# SIGLEC5, Sialic acid-binding Ig-like lectin 5 in Homo sapiens

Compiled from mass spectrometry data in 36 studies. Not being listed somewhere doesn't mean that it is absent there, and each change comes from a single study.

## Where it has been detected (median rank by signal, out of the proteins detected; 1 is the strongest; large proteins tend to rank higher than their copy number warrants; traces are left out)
- neutrophils | #540 of 2900 (5 studies, 460 to 830)
- blood neutrophils | #640 of 3800 (9 studies, middle half 410 to 870)
- bronchoalveolar lavage fluid | #860 of 2800 (2 studies, 620 to 1100)
- low-density neutrophils | #1100 of 3200 (1 study)
- sputum | #1500 of 2600 (1 study)
- blood | #1800 of 3400 (1 study)
- placenta barrier model | #2700 of 7000 (1 study)
- peripheral blood AML blasts | #2500 of 5500 (1 study)
- AML cells | #2900 of 6000 (1 study)
- iPSC-derived microglia | #3100 of 6700 (2 studies, 3100 to 3200)
- peripheral blood leukemia cells | #2900 of 5500 (1 study)
- U937 cells | #3200 of 6400 (3 studies, 1800 to 3900)
- peripheral blood mononuclear cells | #3400 of 6600 (1 study)
- iPSC-derived macrophages | #3800 of 7200 (2 studies, 2300 to 5300)
- U1 cells (Homo sapiens with Human immunodeficiency virus 1) | #3600 of 6400 (1 study)
- microglia | #4900 of 7200 (1 study)

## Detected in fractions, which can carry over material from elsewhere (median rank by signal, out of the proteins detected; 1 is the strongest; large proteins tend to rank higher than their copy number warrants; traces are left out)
- monocytes, cell surface | #56 of 500 (1 study)

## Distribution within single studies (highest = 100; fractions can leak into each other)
- Kupffer cells 100

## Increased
- large extracellular vesicles isolated from blood plasma of healthy adults; 7 days storage vs immediate processing, citrate tube: quantified only in Citrate 7 d (n=3)
- human HL-60 clone 15 cells; sodium butyrate (0.5 mM, 5 days) vs undifferentiated: 2x (n=4)
- human HL-60 clone 15 cells; sodium butyrate plus IL-5 (5 days) vs undifferentiated: 2.3x (n=4)
- full-thickness skin biopsies from leg wounds of healthy older adults; 2 days after wounding vs 1 day after wounding: 4.9x (n=14)
- full-thickness skin biopsies from leg wounds of healthy older adults; 7 days after wounding vs 1 day after wounding: 2.2x (n=14)
- human U1 promonocytic cells latently infected with HIV-1; DON vs untreated: 1.5x (n=3)

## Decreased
- primary B cells isolated from human peripheral blood and cultured; EBV infection (2 days) vs uninfected: 1.7x (n=3)
- primary B cells isolated from human peripheral blood and cultured; EBV infection (4 days) vs uninfected: 3.8x (n=3)
- primary B cells isolated from human peripheral blood and cultured; EBV infection (7 days) vs uninfected: 4.9x (n=3)
- primary B cells isolated from human peripheral blood and cultured; EBV infection (14 days) vs uninfected: 6x (n=3)
- primary B cells isolated from human peripheral blood and cultured; EBV infection (28 days) vs uninfected: 4.6x (n=3)

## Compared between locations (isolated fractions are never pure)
- Homo sapiens; low-density vs normal-density neutrophils, both from G-CSF-treated donors: 1.7x lower (n=6)
- Homo sapiens; low-density vs normal-density neutrophils, both after surgery: 3.8x lower (n=4)
- Homo sapiens; whole adipose tissue vs stromal vascular fraction: quantified only in Stromal vascular fraction (n=7)

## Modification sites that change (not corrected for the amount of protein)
- Y520 phosphotyrosine (O15389): human TMD8 lymphoma cells expressing BTK; BTK L528W vs wild-type BTK, both DMSO-treated: 2x higher (n=2)
- Y520 phosphotyrosine (O15389): human TMD8 lymphoma cells expressing BTK; pirtobrutinib vs DMSO in wild-type BTK cells: 2.9x higher (n=2)
- Y520 phosphotyrosine (O15389): human TMD8 lymphoma cells expressing BTK; pirtobrutinib vs DMSO in BTK L528W cells: 1.7x higher (n=3)
- Y544 phosphotyrosine (O15389): human TMD8 lymphoma cells expressing BTK; BTK L528W vs wild-type BTK, both DMSO-treated: 2.2x higher (n=2)
- Y544 phosphotyrosine (O15389): human TMD8 lymphoma cells expressing BTK; pirtobrutinib vs DMSO in wild-type BTK cells: 2.7x higher (n=2)
- Y544 phosphotyrosine (O15389): human TMD8 lymphoma cells expressing BTK; pirtobrutinib vs DMSO in BTK L528W cells: 1.8x higher (n=3)